ANKRD1 (Ankyrin repeat domain-containing protein 1) in Homo sapiens

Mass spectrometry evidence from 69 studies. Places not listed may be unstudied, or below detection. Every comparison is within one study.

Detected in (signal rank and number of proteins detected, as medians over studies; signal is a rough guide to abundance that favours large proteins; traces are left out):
interventricular septum | rank 340 of 5400 (1 study)
left atrium | rank 430 of 5300 (1 study)
right atrium | rank 540 of 5200 (2 studies, 450 to 630)
right atrial appendage | rank 540 of 3900 (1 study)
left ventricle | rank 660 of 5000 (5 studies, 280 to 940)
heart left ventricle | rank 570 of 3100 (5 studies, 370 to 1400)
myocardium | rank 780 of 2800 (1 study)
left ventricle myocardium | rank 640 of 1800 (2 studies, 190 to 1100)
left atrial appendage | rank 820 of 2200 (1 study)
iPSC-derived cardiomyocytes | rank 1600 of 4600 (6 studies, 610 to 1800)
heart | rank 1400 of 3500 (4 studies, 1200 to 1900)
cardiac organoids | rank 1900 of 6600 (1 study)
myotubes | rank 1500 of 2500 (1 study)
right ventricle myocardium | rank 1600 of 2600 (1 study)
iPSC-derived cardiac cells | rank 2900 of 6800 (1 study)
mitral valve | rank 2000 of 3000 (1 study)
hTERT RPE-1 cells | rank 3400 of 7100 (1 study)
MDA-MB-231 cells | rank 3600 of 6700 (4 studies, 1500 to 5000)
AGS cells | rank 3300 of 5200 (2 studies, 3300 to 3400)
iPSC-derived endothelial cells | rank 3900 of 6700 (1 study)
OVCAR-8 cells | rank 4000 of 6600 (1 study)
HUVEC | rank 4200 of 6000 (1 study)
SH-SY5Y cells | rank 5300 of 9000 (2 studies, 5000 to 5700)
blood outgrowth endothelial cells | rank 5600 of 8300 (1 study)
U2OS cells | rank 5500 of 8000 (1 study)

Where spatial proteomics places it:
nucleus | NCI-H1568 cells

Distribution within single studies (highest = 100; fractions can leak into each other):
MDA-MB-231 cells 100, HCC1599 cells 61, SUM185PE cells 23, HCC2157 cells 21, down to BT-549 cells 18
SNU-182 cells 100, HuH-6 cells 17, PH5CH hepatocytes 17, Huh7 cells 3, down to HepG2 cells 1
SNU-182 cells 100, PH5CM-LTb1 cells 30, Huh-6 cells 17, PH5CH cells 17, down to HepG2 cells 1

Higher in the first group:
INCB054329 vs vehicle in DSP-corrected organoids — human pluripotent stem cell-derived cardiac organoids (DM-matured) with corrected DSP gene — 2.1× (n=4)
Torin plus ATR inhibitor vs Torin alone — cultured human cells (FamC set) — 1.8× (n=4)
Torin plus ATR inhibitor vs Torin alone — cultured human cells (FamB set) — 1.5× (n=4)
MG132 vs DMSO in cysteine-free medium — human HEK293T cells — quantified only in MG132 cys-free (n=4)
testosterone, follistatin and myokine cocktail combined vs untreated — human embryonic stem cell-derived skeletal muscle myotubes (GENEA016 line) differentiated in culture — 2× (n=3)
follistatin vs untreated — human embryonic stem cell-derived skeletal muscle myotubes (GENEA016 line) differentiated in culture — 2.8× (n=3)
elesclomol with CuCl2 vs vehicle (DMSO) — human HT-1080 fibrosarcoma cells — 4× (n=3)
10 mM FAC with copper vs untreated — human Huh7 hepatoma cells — 1.9× (n=4)
10 mM FAC with copper vs 10 mM FAC alone — human Huh7 hepatoma cells — 1.6× (n=4)
8 uM Bortezomib (4 h) vs untreated, proliferative cells — human IMR90 lung fibroblasts — quantified only in Prolif. + Bortezomib (n=4)
TGF-β for 48 h (samples labelled tgfb_1ug) vs untreated — primary human kidney proximal tubular epithelial cells (hTECs) expanded in culture — 1.3× (n=3)
TGF-β for 48 h (samples labelled tgfb_2ug) vs untreated — primary human kidney proximal tubular epithelial cells (hTECs) expanded in culture — 1.3× (n=3)
differentiation day 2 (48 h) vs proliferating myoblasts (day -1) — immortalized human KM155C25 skeletal muscle satellite cells — 1.9× (n=3)
differentiation day 3 (72 h) vs proliferating myoblasts (day -1) — immortalized human KM155C25 skeletal muscle satellite cells — 3.2× (n=3)
differentiation day 4 (96 h) vs proliferating myoblasts (day -1) — immortalized human KM155C25 skeletal muscle satellite cells — 3.4× (n=3)
HFrEF without right ventricular dysfunction vs non-failing donor hearts — left ventricular myocardium of human hearts — 7.3× (n=10)
HFrEF with right ventricular dysfunction vs non-failing donor hearts — left ventricular myocardium of human hearts — 5.3× (n=10)
palbociclib (7 days) vs DMSO, in serum-containing medium — human MDA-MB-231 breast cancer cells — 1.7× (n=2)
palbociclib (7 days) vs DMSO, serum-free medium for the last 24 h — human MDA-MB-231 breast cancer cells — 1.4× (n=3)
WEHI-092 (10 µM, 24 h) vs DMSO — human MDA-MB-231 breast cancer cells — 1.6× (n=4)
IGF1 supplementation vs none, day 3 of differentiation — primary human myotubes differentiated in culture from skeletal muscle myoblasts in serum-free medium — 1.7× (n=4)
IGF1 supplementation vs none, day 5 of differentiation — primary human myotubes differentiated in culture from skeletal muscle myoblasts in serum-free medium — 2.3× (n=4)
IGF1 supplementation vs none, day 9 of differentiation — primary human myotubes differentiated in culture from skeletal muscle myoblasts in serum-free medium — 2.2× (n=4)
IGF1 supplementation vs none, day 10 of differentiation — primary human myotubes differentiated in culture from skeletal muscle myoblasts in serum-free medium — 2.6× (n=4); this study has 2 more such comparisons
HFrEF without right ventricular dysfunction vs non-failing donor hearts — right ventricular myocardium of human hearts — 3.3× (n=10)
HFrEF with right ventricular dysfunction vs non-failing donor hearts — right ventricular myocardium of human hearts — 3.9× (n=10)
palbociclib 6 days vs 2 days — human RPE1 cells arrested in G1 with palbociclib — 1.5× (n=3)
palbociclib alone (enlarged) vs palbociclib plus Torin1 for 6 days — human RPE1 cells arrested in G1 with palbociclib — 1.7× (n=3)
14 days of knee-brace immobilization vs baseline — vastus lateralis muscle of healthy young men — 2.9× (n=18)
1 mM glyoxal (48 h) vs untreated — primary human umbilical vein endothelial cells (HUVEC) — 2.6× (n=4)

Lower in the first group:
directed maturation protocol vs serum-free protocol — human pluripotent stem cell-derived cardiac organoids — 1.5× (n=4)
10 h (G2) vs 0 h after release from palbociclib arrest — human hTERT-RPE-1 cells synchronised with palbociclib — 1.6× (n=2)
15 h (M/early G1) vs 0 h after release from palbociclib arrest — human hTERT-RPE-1 cells synchronised with palbociclib — 2.3× (n=2)
MYC-CCNT1 modRNA vs mock transfection, 18 h — human pluripotent stem cell-derived 2D cardiomyocytes — 1.7×
CD44 siRNA knockdown vs control — human MDA-MB-231 breast cancer cells — 1.4× (n=3)
TGFb1 (20 ng/ml, 5 h) vs untreated, both with control siRNA — conditioned medium of immortalized Duchenne muscular dystrophy human myotubes — 3.9× (n=3)
Nutlin-3a (24 h) vs DMSO, in parental cells — human U2OS osteosarcoma cells — 19× (n=10)

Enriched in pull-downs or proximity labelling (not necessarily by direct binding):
SpCas9-Flag pull-down vs empty-vector control pull-down — anti-FLAG pull-downs from human MDA-MB-231 cells — 3× (n=3)
RNF4-TULIP2 pull-down vs RNF4-TULIP2-ΔGG pull-down — Ni-NTA pull-downs of RNF4-TULIP2 constructs from human U2OS cells — quantified only in RNF4-TULIP2 (n=2)

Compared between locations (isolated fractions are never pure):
HepG2 cells vs PH5CH hepatocytes — Homo sapiens — 31× lower (n=3)

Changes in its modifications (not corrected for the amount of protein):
K13 ubiquitylation (GlyGly on lysine) (Q15327): atrial fibrillation vs sinus rhythm — left atrial appendage tissue of patients undergoing cardiac valve surgery — 1.7× lower (n=3)
K132 ubiquitylation (GlyGly on lysine) (Q15327): atrial fibrillation vs sinus rhythm — left atrial appendage tissue of patients undergoing cardiac valve surgery — 1.6× higher (n=3)
K143 ubiquitylation (GlyGly on lysine) (Q15327): atrial fibrillation vs sinus rhythm — left atrial appendage tissue of patients undergoing cardiac valve surgery — 2.4× higher (n=3)
K153 ubiquitylation (GlyGly on lysine) (Q15327): atrial fibrillation vs sinus rhythm — left atrial appendage tissue of patients undergoing cardiac valve surgery — 2.4× higher (n=3)
K61 ubiquitylation (GlyGly on lysine) (Q15327): atrial fibrillation vs sinus rhythm — left atrial appendage tissue of patients undergoing cardiac valve surgery — 2.3× higher (n=3)